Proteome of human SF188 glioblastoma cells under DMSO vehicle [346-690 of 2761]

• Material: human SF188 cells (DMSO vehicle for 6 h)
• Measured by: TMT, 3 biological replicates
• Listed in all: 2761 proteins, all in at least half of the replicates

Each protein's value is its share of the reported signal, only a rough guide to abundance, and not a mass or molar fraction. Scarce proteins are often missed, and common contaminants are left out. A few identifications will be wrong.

346. HNRNPH1: 0.073%
347. DDX18: 0.073%
348. IDH3B: 0.072%
349. SEPTIN7: 0.072%
350. GLS: 0.072%
351. BCLAF1: 0.072%
352. DLST: 0.071%
353. PGRMC1: 0.071%
354. C1QBP: 0.071%
355. SRRT: 0.07%
356. NAMPT: 0.07%
357. CNP: 0.07%
358. UQCRC1: 0.07%
359. SRP14: 0.07%
360. COPA: 0.07%
361. CTTN: 0.069%
362. DLAT: 0.069%
363. THOC2: 0.069%
364. OPA1: 0.069%
365. ERP29: 0.069%
366. SNRPD2: 0.069%
367. SSBP1: 0.069%
368. COL6A1: 0.068%
369. GARS1: 0.068%
370. RCC1: 0.068%
371. CAP1: 0.068%
372. U2AF2: 0.068%
373. KPNA2: 0.068%
374. SRRM2: 0.067%
375. SF3A3: 0.067%
376. CCDC47: 0.067%
377. HDGF: 0.067%
378. PTPN1: 0.067%
379. CAPZB: 0.067%
380. IPO5: 0.067%
381. SRSF7: 0.067%
382. DKC1: 0.066%
383. OAT: 0.066%
384. PARK7: 0.066%
385. ATP5F1C: 0.066%
386. ACOT9: 0.066%
387. AP2M1: 0.066%
388. ACTC1: 0.065%
389. PGAM1: 0.065%
390. NOP2: 0.065%
391. PSMC2: 0.065%
392. HSD17B12: 0.065%
393. PSMC6: 0.065%
394. GPD2: 0.065%
395. S100A6: 0.065%
396. DDX1: 0.065%
397. TMX1: 0.064%
398. MCM6: 0.064%
399. TARS1: 0.064%
400. OXCT1: 0.064%
401. PSMC1: 0.064%
402. SSRP1: 0.063%
403. CKAP5: 0.063%
404. MYO1B: 0.063%
405. RBM25: 0.063%
406. EXOSC10: 0.063%
407. SNRPA1: 0.063%
408. WDR3: 0.063%
409. RAB1A: 0.063%
410. ERP44: 0.062%
411. TCERG1: 0.062%
412. CUL4B: 0.062%
413. PRDX3: 0.062%
414. TPD52L2: 0.062%
415. UBTF: 0.062%
416. CAVIN1: 0.062%
417. ALDH2: 0.062%
418. HNRNPA0: 0.061%
419. RRP1B: 0.061%
420. EZR: 0.061%
421. GSTP1: 0.061%
422. EMD: 0.061%
423. STRAP: 0.061%
424. FUS: 0.061%
425. GSPT1: 0.061%
426. CAND1: 0.061%
427. NUP155: 0.061%
428. TIMM44: 0.06%
429. NUDT21: 0.06%
430. ARPC2: 0.06%
431. PTGES3: 0.06%
432. APEX1: 0.06%
433. MCM3: 0.059%
434. PSMC5: 0.059%
435. AP2A1: 0.059%
436. PDCD11: 0.059%
437. PNN: 0.059%
438. DSTN: 0.059%
439. SUCLG2: 0.059%
440. COX5A: 0.059%
441. UTP20: 0.059%
442. DARS1: 0.058%
443. HSDL2: 0.058%
444. CDC5L: 0.058%
445. SFXN1: 0.058%
446. PSME3: 0.058%
447. MYO1C: 0.058%
448. CYB5R3: 0.058%
449. EBNA1BP2: 0.057%
450. PSMA6: 0.057%
451. VAT1: 0.057%
452. PABPC4: 0.057%
453. ECHS1: 0.057%
454. NUP153: 0.057%
455. PDCD6IP: 0.057%
456. NQO1: 0.056%
457. TMED10: 0.056%
458. DDX24: 0.056%
459. DHX30: 0.056%
460. RIF1: 0.056%
461. UGDH: 0.056%
462. PES1: 0.056%
463. PSMD11: 0.056%
464. CBX3: 0.056%
465. SRSF6: 0.055%
466. MTHFD1L: 0.055%
467. TXN: 0.055%
468. CACYBP: 0.055%
469. PAICS: 0.055%
470. ARPC4: 0.054%
471. TMPO: 0.054%
472. RCN2: 0.054%
473. SEPTIN2: 0.054%
474. VAPB: 0.054%
475. ATP1B3: 0.054%
476. CSNK2A1: 0.054%
477. EEF1D: 0.054%
478. IGF2BP1: 0.054%
479. RALA: 0.054%
480. CAT: 0.053%
481. S100A11: 0.053%
482. PSMD1: 0.053%
483. IPO7: 0.053%
484. SMARCC2: 0.053%
485. HADH: 0.053%
486. ATIC: 0.053%
487. SNRNP70: 0.053%
488. COX4I1: 0.053%
489. SRPRA: 0.053%
490. PSMC4: 0.053%
491. NAPA: 0.052%
492. SNRPA: 0.052%
493. NSDHL: 0.052%
494. RBM39: 0.052%
495. RAB2A: 0.052%
496. RBM4: 0.052%
497. CTNND1: 0.052%
498. PSMA4: 0.052%
499. KIF5B: 0.052%
500. NDUFAF2: 0.052%
501. DBN1: 0.052%
502. COX5B: 0.052%
503. UCHL1: 0.052%
504. SUCLA2: 0.052%
505. MANF: 0.052%
506. RAB11A: 0.051%
507. GRSF1: 0.051%
508. SDHB: 0.051%
509. U2SURP: 0.051%
510. NLN: 0.051%
511. DTYMK: 0.051%
512. SLC25A24: 0.051%
513. HM13: 0.051%
514. HLA-A: 0.051%
515. NUP133: 0.051%
516. MRTO4: 0.051%
517. DEK: 0.051%
518. MAT2A: 0.051%
519. ELAVL1: 0.05%
520. TMEM43: 0.05%
521. ELOB: 0.05%
522. MTDH: 0.05%
523. PSMB2: 0.05%
524. AK3: 0.05%
525. FXR1: 0.05%
526. ST13: 0.05%
527. IARS1: 0.05%
528. NDUFAB1: 0.05%
529. ACADM: 0.05%
530. ZMPSTE24: 0.05%
531. ANPEP: 0.049%
532. THOP1: 0.049%
533. PRDX2: 0.049%
534. RTCB: 0.049%
535. GALNT2: 0.049%
536. STOML2: 0.049%
537. MESD: 0.049%
538. TRMT10C: 0.049%
539. TIMM50: 0.049%
540. RAB5C: 0.049%
541. SET: 0.049%
542. CEBPZ: 0.049%
543. MARCKSL1: 0.048%
544. TPT1: 0.048%
545. MCM4: 0.048%
546. CLIC1: 0.048%
547. NDUFS1: 0.048%
548. TOMM40: 0.048%
549. MIA3: 0.048%
550. SRSF9: 0.048%
551. ARPC1B: 0.048%
552. PSMC3: 0.048%
553. API5: 0.047%
554. SRPRB: 0.047%
555. NUDC: 0.047%
556. GSTK1: 0.047%
557. EMC1: 0.047%
558. CSDE1: 0.047%
559. HNRNPF: 0.047%
560. SRSF3: 0.047%
561. TP53BP1: 0.047%
562. RCN1: 0.047%
563. CDK4: 0.047%
564. STMN1: 0.046%
565. POLR1E: 0.046%
566. PABPN1: 0.046%
567. PGRMC2: 0.046%
568. DDX54: 0.046%
569. HEXB: 0.046%
570. GFPT2: 0.046%
571. QKI: 0.046%
572. CYC1: 0.046%
573. COMT: 0.046%
574. UQCRB: 0.046%
575. UQCRFS1: 0.046%
576. ANP32A: 0.046%
577. ALDH3A2: 0.045%
578. PLOD2: 0.045%
579. SARS1: 0.045%
580. ANP32B: 0.045%
581. NDUFS3: 0.045%
582. SON: 0.045%
583. DNAJA1: 0.045%
584. ATP6V1A: 0.045%
585. COTL1: 0.045%
586. SAP18: 0.045%
587. PSMA3: 0.045%
588. G3BP1: 0.045%
589. TECR: 0.045%
590. POLR1A: 0.045%
591. P4HA1: 0.045%
592. YARS1: 0.044%
593. MCM5: 0.044%
594. HDAC2: 0.044%
595. LRPAP1: 0.044%
596. PSAT1: 0.044%
597. DIDO1: 0.044%
598. ACTL6A: 0.044%
599. CRTAP: 0.044%
600. NOP14: 0.044%
601. U2AF1: 0.044%
602. ANXA6: 0.044%
603. RAB13: 0.044%
604. BAZ1B: 0.044%
605. ZFR: 0.044%
606. PSMA1: 0.044%
607. FABP5: 0.044%
608. RTN4: 0.043%
609. DIABLO: 0.043%
610. DDX23: 0.043%
611. HMOX2: 0.043%
612. PDS5A: 0.043%
613. ECH1: 0.043%
614. UBAP2L: 0.043%
615. ETF1: 0.043%
616. GBA1: 0.042%
617. CDK1: 0.042%
618. LYAR: 0.042%
619. HMGA1: 0.042%
620. TRA2B: 0.042%
621. GART: 0.042%
622. NSF: 0.042%
623. PUM3: 0.042%
624. ATP5PO: 0.042%
625. CALD1: 0.042%
626. TBL2: 0.042%
627. NUP160: 0.042%
628. PPIF: 0.042%
629. ARPC3: 0.042%
630. HP1BP3: 0.042%
631. SPCS2: 0.042%
632. VDAC3: 0.041%
633. ERAP1: 0.041%
634. CNN2: 0.041%
635. CDC42: 0.041%
636. NUCB1: 0.041%
637. UCHL5: 0.041%
638. RAD50: 0.041%
639. RAD23B: 0.041%
640. CAPRIN1: 0.041%
641. DNAJA2: 0.041%
642. AIMP1: 0.04%
643. PRPS1: 0.04%
644. ATP5PB: 0.04%
645. VBP1: 0.04%
646. CAPN2: 0.04%
647. GCN1: 0.04%
648. HINT1: 0.04%
649. MCM7: 0.04%
650. TMX3: 0.04%
651. RRP1: 0.04%
652. SNRPD3: 0.04%
653. TNPO1: 0.04%
654. HNRNPUL1: 0.04%
655. PSMA5: 0.04%
656. VAPA: 0.04%
657. DNAJB11: 0.04%
658. TGFBI: 0.04%
659. IK: 0.039%
660. CTSA: 0.039%
661. LSS: 0.039%
662. TOR1AIP1: 0.039%
663. COX6C: 0.039%
664. SEC11A: 0.039%
665. HDLBP: 0.039%
666. HUWE1: 0.039%
667. PSMD8: 0.039%
668. REEP5: 0.039%
669. AARS1: 0.039%
670. ACSL3: 0.039%
671. GNAI2: 0.039%
672. SLC1A5: 0.039%
673. S100A13: 0.039%
674. PSPC1: 0.039%
675. GLG1: 0.039%
676. PEBP1: 0.039%
677. PLIN3: 0.039%
678. TFB2M: 0.038%
679. YME1L1: 0.038%
680. AP2A2: 0.038%
681. DNMT1: 0.038%
682. GNS: 0.038%
683. CLTA: 0.038%
684. STT3B: 0.038%
685. PRPF3: 0.038%
686. UBE2V1: 0.038%
687. NAP1L1: 0.038%
688. ACADVL: 0.038%
689. SMARCC1: 0.038%
690. CCAR1: 0.038%